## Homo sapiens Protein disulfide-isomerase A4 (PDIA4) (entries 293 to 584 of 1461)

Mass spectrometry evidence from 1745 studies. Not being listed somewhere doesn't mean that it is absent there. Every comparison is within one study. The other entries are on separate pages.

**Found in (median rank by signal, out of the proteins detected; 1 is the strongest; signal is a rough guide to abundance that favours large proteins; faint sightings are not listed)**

- colon mucosa — no. 110 of 3300 (3 studies, 84 to 220)
- H1975 cells — no. 100 of 3000 (1 study)
- OCI-AML2 cells — no. 140 of 5200 (2 studies, 98 to 180)
- ML-2 cells — no. 140 of 5800 (1 study)
- PLB-985 cells — no. 150 of 5900 (1 study)
- HL-60 cells — no. 130 of 4600 (6 studies, 62 to 310)
- H226 cells — no. 110 of 3100 (1 study)
- primary hepatocytes — no. 140 of 4900 (3 studies, 120 to 190)
- WM-266-4 cells — no. 96 of 2500 (1 study)
- LS174T cells — no. 130 of 4700 (2 studies, 120 to 150)
- SIG-M5 cells — no. 150 of 5800 (1 study)
- ascending colon — no. 93 of 2300 (1 study)
- breast cell lines — no. 95 of 2300 (1 study)
- ileum — no. 120 of 3500 (1 study)
- brain endothelial cells — no. 180 of 8500 (1 study)
- kidney endothelial cells — no. 180 of 8500 (1 study)
- coronary artery endothelial cells — no. 120 of 3900 (4 studies, 45 to 280)
- testis — no. 120 of 3900 (2 studies, 34 to 210)
- OVCAR-3 cells — no. 170 of 7300 (3 studies, 75 to 280)
- stem cell-derived cardiomyocyte aggregates — no. 120 of 4000 (1 study)
- QH cells — no. 120 of 3500 (1 study)
- LN-229 cells — no. 89 of 2000 (2 studies, 73 to 100)
- PL-21 cells — no. 150 of 5700 (1 study)
- RD cells — no. 180 of 7700 (2 studies, 120 to 240)
- skin-derived mast cells — no. 130 of 4100 (1 study)
- proximal colon — no. 80 of 1600 (1 study)
- embryoid bodies — no. 170 of 7200 (1 study)
- granulosa cells — no. 130 of 4000 (4 studies, 80 to 190)
- MCF7 cells — no. 130 of 4200 (37 studies, middle half 70 to 200)
- ERα-CALUX cells — no. 140 of 4700 (1 study)
- Flp-In T-REx 293 cells — no. 190 of 8300 (1 study)
- LGG275 astrocytoma cells — no. 150 of 5300 (1 study)
- MDA-MB-435 cells — no. 94 of 2000 (1 study)
- neuroblastoma cells — no. 83 of 1600 (3 studies, 41 to 330)
- RCC4 cells — no. 170 of 6300 (1 study)
- tumor pericytes — no. 160 of 5600 (1 study)
- UPMM2 cells — no. 120 of 3000 (1 study)
- OE19 cells — no. 120 of 3200 (1 study)
- HPAF-II cells — no. 110 of 2700 (3 studies, 93 to 130)
- pancreatic stroma — no. 95 of 2000 (1 study)
- SW480 cells — no. 170 of 6500 (9 studies, middle half 140 to 380)
- ACHN cells — no. 120 of 3400 (1 study)
- liver — no. 150 of 4700 (21 studies, middle half 100 to 170)
- 293T cells — no. 160 of 5400 (2 studies, 66 to 250)
- metastatic tumor — no. 98 of 2100 (1 study)
- prostate cancer cells — no. 150 of 4500 (4 studies, 48 to 440)
- RPTEC/TERT1 cells — no. 130 of 3300 (2 studies, 95 to 160)
- U937 cells — no. 160 of 5400 (6 studies, 88 to 310)
- pancreatic tumor — no. 160 of 5100 (4 studies, 80 to 190)
- iPSC-derived podocytes — no. 130 of 3400 (1 study)
- PANC-1 and stellate cell co-culture — no. 100 of 2200 (1 study)
- IGROV1 cells — no. 160 of 5200 (1 study)
- NT2 cells — no. 170 of 6100 (2 studies, 110 to 240)
- cholangiocytes — no. 190 of 7500 (1 study)
- skin fibroblasts — no. 140 of 3900 (10 studies, middle half 97 to 210)
- SUIT-2.028 cells — no. 95 of 1700 (1 study)
- DAOY cells — no. 180 of 5900 (2 studies, 73 to 280)
- cancer-associated fibroblasts — no. 190 of 6700 (2 studies, 53 to 320)
- THP-1 cells (Homo sapiens with Mycobacterium marinum) — no. 130 of 3100 (1 study)
- endometrial organoids — no. 75 of 1100 (1 study)
- midbrain organoids — no. 150 of 4400 (2 studies, 84 to 220)
- CaOV3 cells — no. 160 of 5000 (1 study)
- podocytes — no. 120 of 2700 (2 studies, 81 to 160)
- liver metastasis — no. 200 of 7000 (1 study)
- HBEC3-KT cells — no. 160 of 4600 (1 study)
- MRC-5 cells — no. 140 of 3500 (3 studies, 94 to 220)
- CuFi-5 cells — no. 140 of 3700 (1 study)
- endothelial cells — no. 120 of 2700 (2 studies, 47 to 200)
- BT-20 cells — no. 180 of 6000 (2 studies, 43 to 320)
- Caki-1 cells — no. 110 of 2200 (3 studies, 100 to 150)
- Huh7 cells (Homo sapiens with Poliovirus) — no. 100 of 1800 (1 study)
- SK-N-BE(2) cells — no. 190 of 6600 (2 studies, 170 to 210)
- iPSC-derived macrophages — no. 160 of 4500 (4 studies, 38 to 400)
- nasal epithelium ALI culture (Homo sapiens with Severe acute respiratory syndrome coronavirus 2) — no. 160 of 4300 (1 study)
- A2780 cells — no. 190 of 6100 (4 studies, 160 to 480)
- AGS cells — no. 170 of 5300 (3 studies, 150 to 210)
- iPSC-derived microglia — no. 190 of 6500 (3 studies, 79 to 330)
- glioma stem cells — no. 200 of 7000 (3 studies, 61 to 280)
- lymph node — no. 110 of 2000 (1 study)
- dermal fibroblasts — no. 180 of 5300 (10 studies, middle half 130 to 220)
- iPSC-derived skeletal muscle cells — no. 83 of 1200 (1 study)
- A549 cells (Homo sapiens with Severe acute respiratory syndrome coronavirus 2) — no. 160 of 4100 (4 studies, 75 to 350)
- HPNE cells — no. 170 of 4900 (1 study)
- OCI-AML3 cells — no. 160 of 4300 (3 studies, 92 to 520)
- pluripotent stem cell-derived neurons — no. 160 of 4100 (1 study)
- vertebra — no. 190 of 5700 (1 study)
- glioblastoma stem cells — no. 130 of 2900 (2 studies, 82 to 190)
- PSN1 cells — no. 230 of 8900 (1 study)
- prostate cancer organoids — no. 210 of 7100 (1 study)
- cytotrophoblast progenitor cells — no. 130 of 2900 (1 study)
- A549-ACE2 cells (Homo sapiens with Severe acute respiratory syndrome coronavirus 2) — no. 190 of 5700 (3 studies, 37 to 410)
- THP-1 macrophages — no. 140 of 3200 (11 studies, middle half 100 to 280)
- SW620 cells — no. 180 of 5000 (6 studies, 120 to 290)
- induced neurons — no. 190 of 5900 (5 studies, 160 to 480)
- C-28/I2 cells — no. 160 of 3800 (1 study)
- pancreatic cancer cells — no. 200 of 6300 (3 studies, 29 to 310)
- WPMY-1 cells — no. 140 of 3100 (1 study)
- Huh7 cells (Homo sapiens with Dengue virus) — no. 110 of 1800 (1 study)
- EBC-1 cells — no. 180 of 5000 (2 studies, 66 to 290)
- TIG-3 cells — no. 210 of 6700 (1 study)
- SUIT-2 cells — no. 120 of 2300 (2 studies, 120 to 130)
- CD4+CCR6+ T cells — no. 180 of 5000 (1 study)
- AML blasts — no. 190 of 5800 (2 studies, 180 to 200)
- colorectal tumor — no. 160 of 4000 (5 studies, 59 to 240)
- iPSC-derived cortical neurons — no. 190 of 5500 (2 studies, 110 to 270)
- umbilical vein endothelial cells — no. 170 of 4100 (6 studies, 60 to 330)
- thyroid gland — no. 160 of 4000 (3 studies, 83 to 260)
- limbal epithelial stem cells — no. 170 of 4100 (1 study)
- lymphoma cell lines — no. 250 of 9100 (1 study)
- colon cancer cells — no. 210 of 6100 (1 study)
- glioblastoma tumor — no. 150 of 3100 (1 study)
- peripheral blood leukemia cells — no. 200 of 5600 (3 studies, 190 to 280)
- hTERT RPE-1 cells — no. 220 of 7100 (3 studies, 140 to 490)
- monocytes (Homo sapiens with Zika virus) — no. 140 of 2800 (1 study)
- mitral valve — no. 150 of 3000 (1 study)
- A431 cells — no. 210 of 6200 (4 studies, 120 to 300)
- A549-ACE2 cells — no. 200 of 5700 (3 studies, 31 to 400)
- tumor-associated macrophages — no. 180 of 4700 (2 studies, 110 to 250)
- hepatocyte-like cells — no. 160 of 3300 (1 study)
- nasal epithelium ALI culture — no. 180 of 4300 (1 study)
- synovial membrane — no. 230 of 7000 (1 study)
- 92-1 cells — no. 150 of 2900 (1 study)
- monocyte-derived macrophages — no. 170 of 3900 (10 studies, middle half 100 to 210)
- myotubes — no. 140 of 2500 (3 studies, 75 to 320)
- MIA PaCa-2 cells — no. 200 of 5100 (13 studies, middle half 160 to 280)
- MDA-MB-231 cells — no. 180 of 4100 (40 studies, middle half 110 to 260)
- DLD-1 cells — no. 170 of 3800 (9 studies, middle half 140 to 220)
- HEK293T cells (Homo sapiens with Severe acute respiratory syndrome coronavirus 2) — no. 200 of 5200 (1 study)
- mature monocyte-derived dendritic cells — no. 170 of 3800 (1 study)
- JeKo-1 cells — no. 210 of 5500 (1 study)
- NCI-H292 cells — no. 130 of 2000 (1 study)
- pancreatic β-like cell spheroids — no. 140 of 2400 (1 study)
- T24 cells — no. 150 of 3000 (3 studies, 89 to 340)
- A1847 cells — no. 190 of 4400 (1 study)
- NCI-H23 cells — no. 210 of 5400 (2 studies, 100 to 310)
- LP-1 cells — no. 260 of 8100 (1 study)
- pluripotent stem cells — no. 210 of 5600 (1 study)
- endometrial stromal cells — no. 100 of 1300 (1 study)
- testicular peritubular cells — no. 140 of 2600 (2 studies, 78 to 210)
- CD34+ hematopoietic stem/progenitor cells — no. 240 of 7000 (1 study)
- monocyte-derived mature dendritic cells (Homo sapiens with Human alphaherpesvirus 2) — no. 180 of 3900 (1 study)
- THP-1 cells — no. 190 of 4400 (19 studies, middle half 120 to 330)
- H9 embryonic stem cells — no. 200 of 4600 (1 study)
- skeletal muscle organoids — no. 88 of 920 (1 study)
- foreskin fibroblasts — no. 160 of 3000 (3 studies, 95 to 300)
- HEK293T cells — no. 200 of 4700 (50 studies, middle half 130 to 330)
- BT-474 cells — no. 220 of 5800 (4 studies, 59 to 340)
- monocyte-derived mature dendritic cells (Homo sapiens with Human alphaherpesvirus 1) — no. 180 of 3900 (1 study)
- Hs 766T cells — no. 140 of 2400 (2 studies, 120 to 170)
- bone marrow stromal cells — no. 160 of 2800 (2 studies, 120 to 190)
- keratinocytes — no. 190 of 4100 (6 studies, 130 to 210)
- Huh-7 Lunet cells — no. 150 of 2700 (1 study)
- bone marrow mesenchymal stromal cells — no. 210 of 4800 (2 studies, 180 to 230)
- mature monocyte-derived dendritic cells (Homo sapiens with human herpesvirus 1) — no. 180 of 3800 (1 study)
- dental pulp stem cells — no. 200 of 4400 (1 study)
- monocyte-derived mature dendritic cells — no. 190 of 3900 (1 study)
- MDA-MB-231-LM2 cells — no. 230 of 5600 (1 study)
- astrocytes — no. 190 of 4000 (3 studies, 29 to 210)
- RS4;11 cells — no. 230 of 5800 (1 study)
- RT-112 cells — no. 150 of 2600 (2 studies, 67 to 240)
- HEK293T cells (Homo sapiens with Human immunodeficiency virus 1) — no. 86 of 800 (1 study)
- CD34+ bone marrow cells — no. 200 of 4100 (1 study)
- HAP1 cells — no. 260 of 7000 (12 studies, middle half 150 to 390)
- NCI-H1975 cells — no. 230 of 5500 (2 studies, 91 to 370)
- MKN cells — no. 150 of 2200 (1 study)
- KM12SM cells — no. 260 of 6700 (1 study)
- BJ fibroblasts — no. 160 of 2500 (1 study)
- neural stem cell spheroids — no. 160 of 2600 (1 study)
- SK-N-BE(2) cells (Homo sapiens with Human alphaherpesvirus 3) — no. 240 of 5600 (1 study)
- HEK293A cells — no. 210 of 4400 (1 study)
- UT-7 cells — no. 240 of 5900 (1 study)
- monocytes — no. 170 of 2900 (4 studies, 120 to 340)
- monocyte-derived dendritic cells — no. 150 of 2100 (1 study)
- ARPE-19 cells — no. 260 of 6600 (2 studies, 64 to 450)
- colon — no. 190 of 3500 (10 studies, middle half 130 to 210)
- HFF-1 cells — no. 220 of 4700 (4 studies, 71 to 590)
- SNU-387 cells — no. 260 of 6300 (2 studies, 220 to 290)
- HFE145 cells — no. 160 of 2400 (1 study)
- mature monocyte-derived dendritic cells (Homo sapiens with human herpesvirus 2) — no. 200 of 3800 (1 study)
- SK-HEP-1 cells — no. 190 of 3600 (1 study)
- SeAx cells — no. 190 of 3500 (1 study)
- OV81.2 cells — no. 280 of 7200 (1 study)
- A549 cells (Homo sapiens with Influenza B virus) — no. 240 of 5300 (1 study)
- THP-1 cells (Homo sapiens with Semliki Forest virus) — no. 230 of 4900 (1 study)
- H1299 cells — no. 280 of 7300 (3 studies, 110 to 920)
- H1944 cells — no. 170 of 2700 (1 study)
- peripheral blood leukocytes — no. 210 of 4100 (1 study)
- medulloblastoma — no. 290 of 7700 (2 studies, 210 to 360)
- EOL-1 cells — no. 250 of 5900 (1 study)
- iPSC-derived midbrain progenitor cells — no. 270 of 6700 (1 study)
- HFF-1 cells (Homo sapiens with Monkeypox virus) — no. 180 of 3000 (1 study)
- endometrium — no. 210 of 4000 (1 study)
- HPDE cells — no. 170 of 2500 (1 study)
- HFE cells — no. 140 of 1700 (1 study)
- triple-negative breast cancer cells — no. 160 of 2300 (1 study)
- K562 cells — no. 260 of 5900 (24 studies, middle half 150 to 360)
- pancreatic ductal adenocarcinoma xenograft (Homo sapiens with Mus musculus) — no. 180 of 2800 (1 study)
- UM-UC-3 cells — no. 220 of 4100 (2 studies, 84 to 350)
- KARPAS-45 cells — no. 190 of 3400 (1 study)
- prostate tumor xenograft — no. 130 of 1500 (1 study)
- head and neck squamous cell carcinoma tumor — no. 320 of 9200 (1 study)
- iPSC-derived midbrain dopaminergic neurons — no. 280 of 6800 (2 studies, 120 to 440)
- OMM2.5 cells — no. 200 of 3400 (1 study)
- SCaBER cells — no. 250 of 5400 (1 study)
- NCI-H838 cells — no. 190 of 3100 (1 study)
- skeletal muscle myotubes — no. 200 of 3400 (2 studies, 100 to 300)
- colorectal adenoma — no. 250 of 5200 (2 studies, 150 to 340)
- KM12C cells — no. 280 of 6800 (1 study)
- Ramos cells — no. 230 of 4500 (5 studies, 110 to 540)
- HMy2.C1R cells — no. 300 of 7700 (1 study)
- pancreatic tumor stroma — no. 150 of 1900 (1 study)
- OPM-2 cells — no. 310 of 8100 (1 study)
- MO3.13 cells — no. 150 of 1800 (4 studies, 110 to 340)
- trophectoderm-like cells — no. 320 of 8600 (1 study)
- LOUCY cells — no. 210 of 3600 (1 study)
- spleen — no. 200 of 3200 (1 study)
- olfactory neuroepithelial cells — no. 190 of 2900 (1 study)
- oral squamous cell carcinoma tissue — no. 140 of 1700 (1 study)
- Flp-In 293 cells — no. 310 of 7700 (1 study)
- Patu-T cells — no. 180 of 2800 (1 study)
- KGN cells — no. 220 of 4100 (3 studies, 63 to 230)
- Huh1 cells — no. 270 of 5900 (2 studies, 140 to 390)
- articular chondrocytes — no. 220 of 4000 (2 studies, 200 to 240)
- A375 cells — no. 260 of 5500 (15 studies, middle half 210 to 370)
- SK-OV-3 cells — no. 220 of 3900 (5 studies, 160 to 600)
- melanoma — no. 300 of 7300 (3 studies, 110 to 780)
- iPSC-derived cardiomyocytes — no. 240 of 4600 (8 studies, middle half 200 to 310)
- ReN-derived astrocytes — no. 170 of 2300 (1 study)
- iPSC-derived neurons — no. 290 of 6800 (6 studies, 120 to 680)
- epithelium overlying fibroblastic foci — no. 180 of 2500 (1 study)
- HEK293 cells — no. 260 of 5300 (54 studies, middle half 180 to 370)
- H1688 cells — no. 170 of 2200 (1 study)
- intestinal organoids — no. 120 of 1200 (2 studies, 45 to 200)
- maternal-fetal contact region — no. 130 of 1200 (1 study)
- breast tumor — no. 210 of 3200 (9 studies, middle half 140 to 280)
- aortic smooth muscle cells — no. 260 of 5300 (1 study)
- MDA-MB-415 cells — no. 230 of 4000 (1 study)
- oral squamous cell carcinoma — no. 250 of 4600 (1 study)
- jejunal enteroids — no. 300 of 6700 (1 study)
- pelvis — no. 270 of 5400 (1 study)
- OCI-AML5 cells — no. 280 of 5900 (1 study)
- Caki-2 cells — no. 170 of 2100 (2 studies, 140 to 200)
- colon organoids — no. 220 of 3300 (3 studies, 57 to 300)
- glioblastoma — no. 220 of 3400 (8 studies, middle half 170 to 250)
- CD8+ CAR-T cells — no. 300 of 6400 (1 study)
- 786-O cells — no. 150 of 1600 (3 studies, 140 to 210)
- NIH:OVCAR-3 cells — no. 260 of 4900 (1 study)
- T47D cells — no. 250 of 4300 (8 studies, middle half 210 to 330)
- H292 cells — no. 160 of 1700 (1 study)
- bone marrow leukemic blasts — no. 180 of 2200 (1 study)
- C1R cells — no. 180 of 2200 (1 study)
- AML cells — no. 300 of 6000 (3 studies, 270 to 540)
- terminal ileum — no. 150 of 1500 (1 study)
- JSQ-3 cells — no. 220 of 3300 (1 study)
- HD-MB03 cells — no. 260 of 4300 (2 studies, 180 to 330)
- LX-2 cells — no. 330 of 7300 (2 studies, 230 to 440)
- trophoblast stem cells — no. 280 of 5200 (2 studies, 75 to 490)
- AC16 cells — no. 320 of 6500 (2 studies, 280 to 360)
- EGI-1 cells — no. 300 of 5800 (1 study)
- brown adipocytes — no. 220 of 3100 (1 study)
- lung adenocarcinoma cells — no. 300 of 5600 (3 studies, 22 to 650)
- MelJuSo cells — no. 290 of 5000 (2 studies, 200 to 380)
- kidney organoids — no. 250 of 3800 (2 studies, 210 to 290)
- U2OS cells — no. 280 of 4800 (20 studies, middle half 170 to 450)
- intrahepatic cholangiocarcinoma cell lines — no. 210 of 2700 (1 study)
- T-REx-293 cells — no. 350 of 7100 (2 studies, 220 to 480)
- HEK293 Flp-In cells — no. 380 of 8400 (1 study)
- leukemic stem/progenitor cells — no. 370 of 7800 (1 study)
- platelets — no. 230 of 3100 (7 studies, 200 to 1100)
- NCI-H2030 cells — no. 310 of 5600 (2 studies, 230 to 400)
- NUGC cells — no. 200 of 2200 (1 study)
- medulloblastoma tumor — no. 380 of 8300 (1 study)
- HFF cells infected with parasites (Toxoplasma gondii with Homo sapiens) — no. 270 of 4000 (1 study)
- Caco-2 cells — no. 280 of 4500 (7 studies, 90 to 380)
- DU145 cells — no. 330 of 6200 (2 studies, 320 to 340)
- temporal artery — no. 270 of 4200 (1 study)
- MV4-11 cells — no. 340 of 6300 (6 studies, 130 to 480)
- HCA2 fibroblasts — no. 190 of 2000 (1 study)
- CD4+ CAR-T cells — no. 300 of 5100 (1 study)
- craniopharyngioma — no. 260 of 3600 (1 study)
- stem cell-derived islets — no. 300 of 4700 (1 study)
- UMRC-2 cells — no. 210 of 2400 (1 study)
- hCMEC/D3 cells — no. 320 of 5500 (2 studies, 190 to 450)
- bile duct — no. 230 of 2800 (2 studies, 190 to 270)
- microglia — no. 370 of 7200 (1 study)
- HSB-2 cells — no. 250 of 3300 (1 study)
- BT12 cells — no. 210 of 2400 (1 study)
- iPSC-derived neural stem cells (Homo sapiens with Zika virus) — no. 170 of 1500 (1 study)
- ES-2 cells — no. 310 of 4800 (1 study)
- ChiPS4 cells — no. 270 of 3900 (1 study)
- MFM223 and MDA-MB-231 cells — no. 370 of 6900 (1 study)
- peripheral blood AML blasts — no. 330 of 5500 (1 study)